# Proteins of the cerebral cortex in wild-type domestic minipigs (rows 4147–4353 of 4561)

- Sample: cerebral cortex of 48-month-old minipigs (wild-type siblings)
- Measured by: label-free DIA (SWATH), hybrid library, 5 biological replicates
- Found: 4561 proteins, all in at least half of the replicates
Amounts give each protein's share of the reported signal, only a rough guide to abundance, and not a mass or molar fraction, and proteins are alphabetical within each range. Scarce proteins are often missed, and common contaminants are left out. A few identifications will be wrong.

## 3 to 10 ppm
A0A5G2QCF0 (Trans-Golgi network integral membrane protein 2); ABCF1 (ATP-binding cassette sub-family F member 1); ANGEL2 (Angel homolog 2); ANKH (ANKH inorganic pyrophosphate transport regulator); ANO10 (Anoctamin); APC (Adenomatous polyposis coli protein); ARB2A (ARB2 cotranscriptional regulator A); ARHGAP12 (Rho GTPase-activating protein 12); BBOX1 (gamma-butyrobetaine dioxygenase); BCAT2 (Branched-chain-amino-acid aminotransferase); BCL2L1 (Bcl-2-like protein 1); BID (BH3-interacting domain death agonist); BOLA3 (BolA-like protein 3); C2H11orf58 (Small acidic protein); C2H5orf63 (Glutaredoxin-like protein); C2orf76 (Chromosome 15 C2orf76 homolog); CDK14 (Cyclin-dependent kinase 14); CFDP1 (Craniofacial development protein 1); CNOT9 (CCR4-NOT transcription complex subunit 9); CNTN3 (Contactin-3); CPSF3 (Cleavage and polyadenylation specificity factor subunit 3); CUEDC2 (CUE domain containing 2); CXADR (CXADR Ig-like cell adhesion molecule); DCAKD (Dephospho-CoA kinase domain-containing protein).
DHCR7 (7-dehydrocholesterol reductase); DHPS (Deoxyhypusine synthase); DIAPH1 (Protein diaphanous homolog 1); DOC2A (Double C2-like domain-containing protein); DUSP28 (Dual specificity phosphatase 28); ECI2 (Enoyl-CoA delta isomerase 2); EFHD1 (EF-hand domain family member D1); FAM111A (FAM111 trypsin like peptidase A); FEZ1 (Fasciculation and elongation protein zeta 1); FHL2 (Four and a half LIM domains 2); FKBP10 (peptidylprolyl isomerase); FNDC3A (Fibronectin type-III domain-containing protein 3A); FUOM (Fucose mutarotase); GFM2 (Ribosome-releasing factor 2, mitochondrial); GLS2 (glutaminase); HYAL1 (N-alpha-acetyltransferase 80); IGF2R (Cation-independent mannose-6-phosphate receptor); IKBKG (NF-kappa-B essential modulator); ITGA1 (Integrin alpha-1); ITGA7 (Integrin alpha-7); JCAD (Junctional cadherin 5 associated); KANK2 (KN motif and ankyrin repeat domain-containing protein 2); KDSR (3-ketodihydrosphingosine reductase); KIAA1549 (KIAA1549).
LBR (Delta(14)-sterol reductase LBR); LOC100524609 (GOLD domain-containing protein); MAVS (Mitochondrial antiviral signaling protein); MB (Myoglobin); MMGT1 (Membrane magnesium transporter); MOXD1 (DBH-like monooxygenase protein 1); MRPL10 (Large ribosomal subunit protein uL10m); MRPL18 (Large ribosomal subunit protein uL18m); MRPL37 (Large ribosomal subunit protein mL37); MRPS17 (Small ribosomal subunit protein uS17m); MTMR14 (Myotubularin related protein 14); NISCH (Nischarin); NUBP1 (Cytosolic Fe-S cluster assembly factor NUBP1); NWD2 (NACHT and WD repeat domain-containing protein 2); NYAP2 (Neuronal tyrosine-phosphorylated phosphoinositide-3-kinase adaptor 2); OSBPL10 (Oxysterol-binding protein); PCDHGA4 (Protocadherin gamma-C3); PDE5A (Phosphodiesterase); PECR (Peroxisomal trans-2-enoyl-CoA reductase); PGPEP1 (Pyroglutamyl-peptidase I); PHKA2 (Phosphorylase b kinase regulatory subunit); PNKD (Uncharacterized protein); POGLUT3 (KDEL motif-containing protein 2); PPOX (Protoporphyrinogen oxidase).
PRPF4 (U4/U6 small nuclear ribonucleoprotein Prp4); PRRC2B (Proline rich coiled-coil 2B); PTPMT1 (Phosphatidylglycerophosphatase and protein-tyrosine phosphatase 1); PTPRM (protein-tyrosine-phosphatase); PUS1 (Pseudouridylate synthase 1 homolog); RAB3IP (RAB3A interacting protein); RANGRF (Ran guanine nucleotide release factor); RAPGEF6 (Rap guanine nucleotide exchange factor 6); RBM26 (RNA-binding protein 26); RFTN1 (Raftlin, lipid raft linker 1); RMND5A (Required for meiotic nuclear division 5 homolog A); RPS6KC1 (Ribosomal protein S6 kinase delta-1); RTN4R (Reticulon 4 receptor); RYR3 (Ryanodine receptor 3); SCAMP2 (Secretory carrier-associated membrane protein); SCPEP1 (Carboxypeptidase); SDHD (Succinate dehydrogenase [ubiquinone] cytochrome b small subunit, mitochondrial); SERPINE2 (Glia-derived nexin); SH3PXD2A (SH3 and PX domain-containing protein 2A); SLC22A23 (Solute carrier family 22 member 23); SLC24A2 (Sodium/potassium/calcium exchanger 2 isoform X1); SLC25A51 (Solute carrier family 25 member 51); SLC26A11 (Sodium-independent sulfate anion transporter); SLC6A9 (Transporter).
SLC7A6OS (Probable RNA polymerase II nuclear localization protein SLC7A6OS); SLITRK5 (SLIT and NTRK like family member 5); SMU1 (WD40 repeat-containing protein SMU1); SNRPB2 (U1 small nuclear ribonucleoprotein A); SPHK2 (sphingosine kinase); SPP1 (Osteopontin); SREK1 (Splicing regulatory glutamine/lysine-rich protein 1); SYT11 (Synaptotagmin-11); SYVN1 (E3 ubiquitin-protein ligase synoviolin); TGFB1I1 (Transforming growth factor beta-1-induced transcript 1 protein); THOC3 (THO complex subunit 3); TMEM120A (Transmembrane protein 120A); TMEM205 (Transmembrane protein 205); TRIR (Telomerase RNA component interacting RNase); TRMT1 (tRNA (guanine(26)-N(2))-dimethyltransferase); TSPAN7 (Tetraspanin); UBE2G2 (Ubiquitin-conjugating enzyme E2 G2); UBL5 (Ubiquitin-like protein 5); UQCC3 (Ubiquinol-cytochrome-c reductase complex assembly factor 3); USE1 (Vesicle transport protein USE1); USP31 (ubiquitinyl hydrolase 1); USP39 (Ubiquitin carboxyl-terminal hydrolase 39); WDR12 (Ribosome biogenesis protein WDR12); WDR73 (WD repeat domain 73).
XIAP (E3 ubiquitin-protein ligase XIAP); XRCC5 (X-ray repair cross-complementing protein 5); ZDHHC5 (Palmitoyltransferase); ZZEF1 (Zinc finger ZZ-type and EF-hand domain containing 1).

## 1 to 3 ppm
A0A287AB51 (Uncharacterized protein); AAMP (Angio-associated migratory cell protein); ACSL4 (long-chain-fatty-acid--CoA ligase); ARL5A (ADP ribosylation factor like GTPase 5A); ATG9A (Autophagy-related protein 9); ATRN (Attractin); B3GLCT (Beta-1,3-glucosyltransferase); C5H12orf75 (Chromosome 5 C12orf75 homolog); CACHD1 (VWFA and cache domain-containing protein 1); CACNB2 (Voltage-dependent L-type calcium channel subunit beta-2); CDH20 (Cadherin-20); CELF3 (CUGBP Elav-like family member 3); CMC2 (COX assembly mitochondrial protein); CNOT4 (CCR4-NOT transcription complex subunit 4); CNST (Consortin isoform X1); CYB561 (Transmembrane ascorbate-dependent reductase CYB561); DGKG (Diacylglycerol kinase); DPH1 (2-(3-amino-3-carboxypropyl)histidine synthase subunit 1); DPM3 (Dolichol-phosphate mannosyltransferase subunit 3); DYNLT1 (Dynein light chain Tctex-type 1).
EFEMP1 (EGF-containing fibulin-like extracellular matrix protein 1); ELAC2 (Zinc phosphodiesterase ELAC protein 2); EMC3 (ER membrane protein complex subunit 3); EMC4 (ER membrane protein complex subunit 4); EMC6 (ER membrane protein complex subunit 6); FCER1G (High affinity immunoglobulin epsilon receptor subunit gamma); GIGYF2 (GRB10 interacting GYF protein 2); GOLGB1 (Golgin B1); GPAA1 (GPI-anchor transamidase component GPAA1); GRIK2 (Glutamate receptor); ISLR2 (Immunoglobulin superfamily containing leucine-rich repeat protein 2); JAM2 (Junctional adhesion molecule B); JPT2 (Jupiter microtubule associated homolog 2); KSR1 (non-specific serine/threonine protein kinase); LGMN (Legumain); LOC100510930 (Tubulin alpha chain); LUC7L3 (LUC7 like 3 pre-mRNA splicing factor); MAEA (E3 ubiquitin-protein transferase MAEA); MAP4K4 (non-specific serine/threonine protein kinase); MB21D2 (Nucleotidyltransferase MB21D2).
MIPEP (Mitochondrial intermediate peptidase); MRPL4 (Large ribosomal subunit protein uL4m); MRPS34 (Mitochondrial ribosomal protein S34); MRPS7 (Small ribosomal subunit protein uS7m); MYCBP2 (E3 ubiquitin-protein ligase MYCBP2); NT5C1A (5'-nucleotidase, cytosolic IA); NTRK3 (NT-3 growth factor receptor); OGFOD1 (Prolyl 3-hydroxylase OGFOD1); OLFM2 (Noelin-2 isoform 2); PLEKHA5 (Pleckstrin homology domain containing A5); PLXNA3 (Plexin-A3); POLR2B (DNA-directed RNA polymerase subunit beta); POLR2C (DNA-directed RNA polymerase II subunit RPB3); PPIC (Peptidyl-prolyl cis-trans isomerase); PPP1R16B (Protein phosphatase 1 regulatory inhibitor subunit 16B); PRKAB2 (5'-AMP-activated protein kinase subunit beta-1); PRPF3 (U4/U6 small nuclear ribonucleoprotein Prp3); PTPN12 (protein-tyrosine-phosphatase); RHOT2 (Mitochondrial Rho GTPase); RPA1 (Replication protein A subunit).
RTF1 (RNA polymerase-associated protein RTF1 homolog); SERAC1 (Protein SERAC1); SERINC3 (Serine incorporator 3); SHMT1 (Serine hydroxymethyltransferase); SLC43A2 (Large neutral amino acids transporter small subunit 4); SLC4A8 (Anion exchange protein); SNX24 (Sorting nexin 24); SPTLC1 (Serine palmitoyltransferase 1); STAT2 (Signal transducer and activator of transcription 2); SYNPO2 (Synaptopodin-2); TAP1 (Antigen peptide transporter 1); TBL1XR1 (F-box-like/WD repeat-containing protein TBL1XR1); TM9SF2 (Transmembrane 9 superfamily member); TMEM59L (Transmembrane protein 59-like); TP53RK (non-specific serine/threonine protein kinase); TUB (Tubby-like protein); UBLCP1 (Ubiquitin-like domain-containing CTD phosphatase 1); UGDH (UDP-glucose 6-dehydrogenase); UPF2 (Regulator of nonsense transcripts 2); UROS (Uroporphyrinogen-III synthase).
WDR45B (WD repeat domain phosphoinositide-interacting protein 3); ZC3H15 (Zinc finger CCCH domain-containing protein 15); ZFYVE9 (Zinc finger FYVE domain-containing protein).